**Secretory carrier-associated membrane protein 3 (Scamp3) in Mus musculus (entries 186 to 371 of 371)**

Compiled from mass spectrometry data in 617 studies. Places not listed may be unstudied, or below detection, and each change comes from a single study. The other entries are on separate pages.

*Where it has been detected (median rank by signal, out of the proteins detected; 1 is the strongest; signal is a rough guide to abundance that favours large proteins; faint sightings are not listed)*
* somites  #2700 of 7500 (1 study)
* spleen  #2700 of 7000 (10 studies, middle half 1900 to 3000)
* primary hepatocytes  #2200 of 4900 (2 studies, 2100 to 2400)
* naive CD4+ T cells  #1900 of 3500 (4 studies, 860 to 2100)
* anterior presomitic mesoderm  #2800 of 7500 (1 study)
* reticulocytes  #1600 of 2500 (1 study)
* kidney glomerulus  #3000 of 8800 (1 study)
* synovial fluid cells  #1800 of 3100 (1 study)
* ventral tegmental area  #1900 of 3200 (1 study)
* aorta  #2200 of 4600 (2 studies, 1800 to 2600)
* midbrain  #2300 of 5100 (1 study)
* paw skin  #2700 of 6900 (2 studies, 2700 to 2800)
* retina  #2400 of 5400 (6 studies, 1500 to 2800)
* femur  #2600 of 6200 (1 study)
* gastric epithelial cells  #2200 of 4400 (1 study)
* muscle satellite cells  #1700 of 2700 (1 study)
* preMegE bone marrow progenitors  #2200 of 4200 (1 study)
* preCFU-E bone marrow progenitors  #2200 of 4400 (1 study)
* forearm bone  #2700 of 6400 (1 study)
* spinal cord stem cell cultures  #2400 of 4900 (1 study)
* cortico-hippocampal neurons  #2100 of 3800 (1 study)
* stomach  #3000 of 7700 (3 studies, 2400 to 3500)
* pelvis  #2700 of 6100 (1 study)
* muscle stem cells  #2600 of 5900 (2 studies, 2200 to 3100)
* activated splenocytes  #2400 of 5000 (1 study)
* pancreatic epithelial cells  #2500 of 5400 (1 study)
* Th2 cells  #2900 of 7200 (2 studies, 2800 to 3100)
* induced regulatory T cells  #2100 of 3800 (1 study)
* gastruloids  #2300 of 4400 (1 study)
* left ventricle  #2500 of 4900 (4 studies, 1800 to 2700)
* KPK cells  #2100 of 3700 (1 study)
* T-cell blasts  #2300 of 4100 (1 study)
* heart  #2500 of 4800 (18 studies, middle half 1900 to 2900)
* heart infarct border zone  #1900 of 2900 (1 study)
* cultured hippocampal neurons  #2400 of 4400 (1 study)
* RAW264.7 cells (Mus musculus with Streptococcus suis)  #1900 of 2800 (1 study)
* pancreas  #3100 of 7400 (2 studies, 2700 to 3600)
* kidney medullary cells  #2400 of 4200 (1 study)
* ovary  #3100 of 6900 (2 studies, 2900 to 3300)
* soleus muscle  #2600 of 4900 (4 studies, 2500 to 3000)
* blood myeloid cells  #2900 of 6000 (1 study)
* dentate gyrus granule cell layer  #2300 of 3700 (1 study)
* thalamus  #3500 of 8800 (1 study)
* astrocytes  #3100 of 6800 (2 studies, 2900 to 3300)
* Th17 cells  #2600 of 4600 (2 studies, 2100 to 3000)
* colon epithelial cells  #2900 of 5800 (4 studies, 2300 to 5000)
* intestinal organoids  #2800 of 5300 (2 studies, 2200 to 3300)
* forebrain excitatory neurons  #2600 of 4700 (1 study)
* podocytes  #2800 of 5500 (2 studies, 1100 to 4600)
* large intestine  #3300 of 7300 (1 study)
* KP-1 cells  #2300 of 3600 (1 study)
* right atrium  #2900 of 5500 (2 studies, 2600 to 3200)
* lymph node T cells  #3300 of 7000 (1 study)
* left atrium  #2900 of 5300 (2 studies, 2400 to 3300)
* thymus  #3500 of 7800 (3 studies, 1700 to 3500)
* right ventricle  #2800 of 4900 (3 studies, 2300 to 3000)
* CLU177 cells  #2600 of 4100 (1 study)
* B16 cells  #3000 of 5600 (1 study)
* neuroblastoma tumor  #3700 of 8200 (2 studies, 3300 to 4200)
* colon  #3700 of 8200 (4 studies, 3100 to 5900)
* spermatocytes  #3500 of 7000 (1 study)
* inhibitory forebrain neurons  #2600 of 3800 (1 study)
* sperm  #2900 of 4600 (2 studies, 2500 to 3200)
* neocortex  #3100 of 5100 (1 study)
* preosteoclasts  #3200 of 5600 (1 study)
* skeletal muscle  #3600 of 6500 (3 studies, 2400 to 4300)
* cortical neurons (Mus musculus with West Nile virus)  #3100 of 4800 (1 study)
* diaphragm  #3500 of 6100 (1 study)
* cardiomyocytes  #3400 of 5800 (2 studies, 3400 to 3500)
* retinal progenitor cells  #3200 of 4700 (1 study)
* intestinal epithelial cells  #3900 of 7300 (1 study)
* MIN6 cells  #3500 of 5600 (2 studies, 1400 to 5600)
* intestine  #4100 of 7800 (2 studies, 3600 to 4700)
* LLC cells  #3500 of 5500 (1 study)
* embryonic cerebral cortex  #3700 of 6200 (2 studies, 3100 to 4300)
* ileum  #3700 of 6100 (1 study)
* distal colon  #3800 of 6000 (1 study)
* embryo head  #4200 of 7400 (1 study)
* proximal colon  #3800 of 5900 (1 study)
* round spermatids  #3900 of 6100 (2 studies, 3200 to 4500)
* testis  #4600 of 7800 (4 studies, 2800 to 5700)
* lung fibroblasts  #4400 of 7100 (1 study)
* glomeruli  #5600 of 9700 (1 study)

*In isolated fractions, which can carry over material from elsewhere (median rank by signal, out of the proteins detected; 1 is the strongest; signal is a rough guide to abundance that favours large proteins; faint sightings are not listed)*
* COPI vesicles  #50 of 560 (1 study)
* RAW264.7 cells, phagosomes  #140 of 2800 (1 study)
* bone marrow-derived macrophages, phagosomes  #180 of 2100 (1 study)
* mouse embryonic fibroblasts, extracellular vesicles  #110 of 380 (1 study)
* bone marrow-derived dendritic cells, phagosomes  #320 of 2300 (1 study)
* RAW264.7 osteoclast-like cells, extracellular vesicles  #170 of 610 (1 study)
* B16-F1R2 cells, extracellular vesicles  #290 of 1500 (1 study)
* dental epithelium, cytoplasm  #240 of 790 (1 study)
* GT1-7 cells, mitochondria  #490 of 3400 (1 study)
* bone marrow, membranes  #790 of 8500 (1 study)
* B16-F10 cells, extracellular vesicles  #380 of 1500 (1 study)
* B16-F1 cells, extracellular vesicles  #380 of 1500 (1 study)
* GT1-7 cells, light organelle pellet  #590 of 3500 (1 study)
* dental epithelium, nucleus  #450 of 2000 (1 study)
* E0771 LM2 cells, plasma membrane  #640 of 3300 (1 study)
* striatum, synaptic membranes  #670 of 3000 (1 study)
* small intestinal epithelial cells, membranes  #1000 of 6400 (1 study)
* hippocampus, FACS-sorted mossy fiber synaptosomes  #650 of 2400 (1 study)
* J774 macrophages, light membranes  #750 of 3100 (1 study)
* iKras PDAC cells, OOPS organic phase  #730 of 2600 (1 study)
* lung, nuclear extract  #1200 of 7400 (1 study)
* hippocampus, synaptic membranes  #780 of 2900 (1 study)
* embryonic fibroblasts, membranes  #880 of 3700 (1 study)
* hippocampus, synaptosomes  #1200 of 6600 (2 studies, 920 to 1400)
* cortical neuron neurites, neurites  #980 of 4500 (1 study)
* brain, extracellular vesicles  #910 of 3700 (1 study)
* cerebellum, synaptic membranes  #890 of 3000 (1 study)
* T-cell blasts, exosomes  #960 of 3500 (1 study)
* hepatic stellate cells, membranes  #1000 of 3900 (1 study)
* cerebral cortex, synaptosomes  #1500 of 8100 (1 study)
* heart left ventricle, soluble fraction  #1100 of 3800 (1 study)
* brain, synaptoneurosomes  #1200 of 4300 (1 study)
* hippocampus, cytosol  #1700 of 7800 (1 study)
* mesothelial cells, membranes  #1600 of 6000 (1 study)
* cortical neuron soma, soma  #1600 of 5800 (1 study)
* kidney, nuclear extract  #1800 of 7200 (1 study)
* cerebral cortex, synaptoneurosomes  #2000 of 8600 (1 study)
* C2C12 cells, cytoplasm  #1900 of 6900 (1 study)
* liver, nuclear extract  #1900 of 6500 (1 study)
* cerebral cortex, cytosol  #2300 of 8200 (1 study)

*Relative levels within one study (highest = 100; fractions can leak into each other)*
* BV-2 cells 100, cultured microglia 84, microglia 14
* brain 100, lung 64, spleen 63, bone marrow 57, down to large intestine 31
* dorsal spinal cord 100, sciatic nerve 35, dorsal root ganglion 34, paw skin 30
* fractions of 4T1 cells: 2800 g pellet 100, small extracellular vesicles 63, blebbisomes 60, large extracellular vesicles 39, down to motile vesicles 16

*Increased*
* EpCAM+ colonic epithelial cells sorted from distal colon of C57BL/6 mice; wild-type C. rodentium-attached cells (6 dpi) vs uninfected: 1.3-fold (n=3)
* mouse embryonic fibroblasts and early iPSC colonies during reprogramming with Yamanaka factors; CYLD-deficient vs wild-type, day 3 of reprogramming: 1.8-fold (n=3)
* mouse HL-1 cardiomyocyte cells; hypoxia (10% O2) 48 h vs normoxia: 2-fold (n=3)
* inguinal white adipose tissue of adult male C57BL/6J mice; high-fat diet-induced obesity vs chow-fed control: 1.7-fold (n=5)
* mitochondria isolated from liver of adult C3H/HeJ mice; DEN-induced tumor vs saline-treated liver: 2.4-fold (n=8)
* liver of mice; HPRT1 DsiRNA lipid nanoparticles vs no lipid nanoparticles, wild type: 1.7-fold (n=3)
* livers of adult female mice after 24 h fasting; hepatocyte Tsc1 knockout with RagA GTP vs wild type: 1.5-fold (n=4)
* cultured primary mouse mast cells; IL-4 vs untreated: 1.8-fold (n=4)
* cultured primary mouse mast cells; IgE and IL-4 vs untreated: 2.4-fold (n=4)
* cultured primary mouse mast cells; IL-4 and IL-33 vs untreated: 1.8-fold (n=4)
* cultured primary mouse mast cells; IgE, IL-4 and IL-33 vs untreated: 1.9-fold (n=4)
* mouse embryonic fibroblast (MEF) cells; osmotic stress (sucrose 450 mosm/L, 24 h) vs control medium, both mock transfected: 1.5-fold (n=5)
* oocyte-like cells (mini-oocytes) induced in culture from mouse embryonic stem cells vs fully grown oocytes collected from ovaries of mice; 4F mini-oocytes (day 21) vs in vivo fully grown oocytes: 1.6-fold (n=3)
* spleen of C57BL/6J mice; 4 weeks vs 1 week of age: 1.6-fold (n=10)
* testis of six-week-old male C57 mice; NHWD870 (4 mg/kg, 3 weeks) vs untreated: 1.3-fold (n=3)

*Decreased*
* secreted proteins in concentrated culture supernatant of mouse 9091 pancreatic cancer cells; trametinib plus nintedanib (3 days) vs untreated: 2.1-fold (n=3)
* primary B cells from mouse lymph nodes, activated in culture; LPS + IL-4 stimulation vs naive: 1.6-fold (n=3)
* primary B cells from mouse lymph nodes; activated vs naive: 1.7-fold (n=3)
* CD19+ B cells sorted from lymph nodes of adult C57BL/6 mice; LPS and IL-4 (24 h) vs naive: 1.5-fold (n=3)
* B cells purified from lymph nodes of adult C57BL/6 mice; anti-CD40 + IL-4 (40 h) vs naive: 1.7-fold (n=3)
* B cells purified from lymph nodes of adult C57BL/6 mice; anti-IgM (40 h) vs naive: 1.6-fold (n=3)
* B cells purified from lymph nodes of adult C57BL/6 mice; anti-IgM + anti-CD40 (40 h) vs naive: 2-fold (n=3)
* B cells purified from lymph nodes of adult C57BL/6 mice; anti-IgM + anti-CD40 + IL-4 (40 h) vs naive: 2.1-fold (n=3)
* B cells purified from lymph nodes of adult C57BL/6 mice; anti-IgM + IL-4 (40 h) vs naive: 2.1-fold (n=3)
* CD8+ T cells from wild-type mice; CD3/CD28 stimulation for 48 h vs not stimulated, Foxk1 knockout: 1.6-fold (n=4)
* immortalized bone-marrow-derived macrophages from mice; Pam3CSK4 priming then transfected Kdo2-lipid A vs untreated: 2-fold (n=3)
* kidney of C57BL/6J mice; 4 weeks vs 1 week of age: 1.6-fold (n=10)
* liver of mice; CDAHFD vs regular chow: 1.6-fold (n=6)
* liver of male C57BL/6 mice; NPLC0393 vs no NPLC0393, both with CCl4: 1.4-fold (n=3)
* YFP-high sorted Purkinje neurons of mice; Mfn2 knockout vs control, at 8 weeks: 1.8-fold (n=3)

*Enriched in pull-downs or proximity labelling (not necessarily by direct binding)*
* anti-FLAG pull-downs from Atg7 knockout mouse embryonic fibroblasts; ATG7(1) pull-down vs empty vector pull-down: 2-fold (n=3)
* acyl-biotin exchange pull-downs from immortalized mouse bone marrow-derived macrophages; hydroxylamine-treated vs no-hydroxylamine control, untreated cells: quantified only in untreated HA+ (n=3)
* acyl-biotin exchange pull-downs from immortalized mouse bone marrow-derived macrophages; hydroxylamine-treated vs no-hydroxylamine control, LPS-stimulated cells: quantified only in LPS HA+ (n=3)
* lysosome immunoprecipitates from liver of adult mice; LysoTag (L+) lysosome IP vs control (L-) IP: 36-fold (n=3)
* anti-HA pull-downs from IFN-γ-stimulated mGBP2-knockout mouse embryonic fibroblasts; HA-mGBP2 pull-down vs empty vector pull-down, both infected with Toxoplasma gondii ME49 for 2 h: 2-fold (n=5)
* probe-labelled protein pull-downs from mouse PDA530 Met pancreatic cancer cells overexpressing ZDHHC20; ZDHHC20 Y181G vs wild-type ZDHHC20, both with C18-Bz palmitate probe: 7.5-fold (n=4)
* streptavidin pull-downs of APEX2-biotinylated proteins from the striatum of adult mice with Anxa1-Cre-targeted dopamine axons; Anxa1-Cre APEX2 pull-down vs Cre-negative control, Lrrk2 G2019S vehicle: 6.6-fold (n=3)

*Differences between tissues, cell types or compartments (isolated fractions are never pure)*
* extracellular vesicles from mouse 4T1 breast cancer cells; MoVes vs small EVs: 3.3-fold lower (n=3)
* extracellular vesicles from mouse 4T1 breast cancer cells; MoVes vs large EVs: 2.6-fold lower (n=3)
* Mus musculus; isolated brain endothelial cells vs full brain tissue: 1.7-fold lower (n=4)
* Mus musculus; dorsal spinal cord vs dorsal root ganglia: 2.9-fold higher (n=6)
* Mus musculus membranes; lung vs liver: 5.1-fold higher (n=3)
* Mus musculus; mesangial cells vs endothelial cells: 1.6-fold lower (n=5)
* Mus musculus; sorted mast cells vs total peritoneal exudate cells: 1.8-fold higher (n=6)
* Mus musculus T-cell blasts; TIS vs parental cell lysate: 3.9-fold higher (n=3)
* Mus musculus T-cell blasts; exosomes vs parental cell lysate: 4.6-fold higher (n=3)
* Mus musculus T-cell blasts; TIS vs parental cell lysate: 5.8-fold higher (n=3)
* Mus musculus T-cell blasts; exosomes vs parental cell lysate: 8.3-fold higher (n=3)
* Mus musculus; thymus vs spleen: 2.1-fold lower (n=3)

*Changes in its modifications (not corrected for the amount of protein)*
* S14 phosphorylation (O35609): mouse 3T3-L1 adipocytes differentiated in culture; dexamethasone vs untreated, both insulin-stimulated: 2.3-fold lower (n=4)
* S14 phosphorylation (O35609): mouse 3T3-L1 adipocytes differentiated in culture; dexamethasone vs untreated, both unstimulated: 4.2-fold lower (n=4)
* S78 phosphorylation (O35609): mouse 3T3-L1 adipocytes differentiated in culture; dexamethasone vs untreated, both unstimulated: 1.6-fold lower (n=4)
* S78 phosphorylation (O35609): mouse Ba/F3 pro-B cells expressing JAK2; JAK2 V617F vs wild-type JAK2, both untreated: 2-fold lower (n=4)
* S78 phosphorylation (O35609): mouse Ba/F3 pro-B cells expressing JAK2; EPO vs untreated, wild-type JAK2: 1.6-fold higher (n=4)
* S78 phosphorylation (O35609): mouse Ba/F3 pro-B cells expressing JAK2; ruxolitinib and EPO vs EPO alone, wild-type JAK2: 2.8-fold lower (n=4)
* S78 phosphorylation (O35609): cultured hippocampal neurons from mouse embryos (DIV21); high KCl (56 mM, 5 min) vs low KCl (5.6 mM, 5 min): 1.4-fold lower (n=4)
* S78 phosphorylation (O35609): liver of mice; long-acting glucagon analogue vs vehicle, chow diet: 2-fold higher (n=4)
* S78 phosphorylation (O35609): liver of mice; long-acting glucagon analogue vs vehicle, wild type on high-fat diet: 2.1-fold higher (n=4)
* S87 phosphorylation (O35609): isolated pancreatic islets of mice; norepinephrine (30 min) vs untreated: 1.8-fold lower (n=3)